== PP_5295, YicC family protein in Pseudomonas putida ==

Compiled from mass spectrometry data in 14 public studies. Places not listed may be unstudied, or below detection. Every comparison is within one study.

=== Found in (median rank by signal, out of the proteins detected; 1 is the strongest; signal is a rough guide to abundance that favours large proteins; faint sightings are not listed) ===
• cultured cells | #730 of 2000 (14 studies, middle half 610 to 820)

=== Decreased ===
• 1 g/L isoprenol vs glucose — Pseudomonas putida KT2440 wild-type cells carrying plasmid pTE518 — 1.7-fold (n=2)
• 2 g/L isoprenol vs glucose — Pseudomonas putida KT2440 wild-type cells carrying plasmid pTE518 — 1.6-fold (n=2)